Bos taurus PPM1H (Protein phosphatase, Mg2+/Mn2+ dependent 1H) [F1MFZ6]

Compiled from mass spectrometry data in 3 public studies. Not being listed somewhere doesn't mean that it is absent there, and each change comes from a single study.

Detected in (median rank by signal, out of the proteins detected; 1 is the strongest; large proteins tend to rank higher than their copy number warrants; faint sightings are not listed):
• submandibular gland; #1500 of 3100 (1 study)
• kidney; #3400 of 5200 (1 study)

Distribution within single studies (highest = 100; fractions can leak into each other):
• endometrium decellularized extracellular matrix 100, oviduct decellularized extracellular matrix 37

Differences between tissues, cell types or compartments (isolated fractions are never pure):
• endometrium vs oviduct [Bos taurus decellularized extracellular matrix]: 2.7× higher (n=10)